== PTPRG (Receptor-type tyrosine-protein phosphatase gamma), Macaca mulatta [F7EHH7] ==

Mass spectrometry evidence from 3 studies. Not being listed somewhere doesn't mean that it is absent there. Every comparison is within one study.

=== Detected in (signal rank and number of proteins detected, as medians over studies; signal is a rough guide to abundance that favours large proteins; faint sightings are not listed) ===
  seminal plasma  rank 300 of 1600 (1 study)
  cerebrospinal fluid  rank 280 of 750 (1 study)
  thyroid gland  rank 2400 of 5000 (1 study)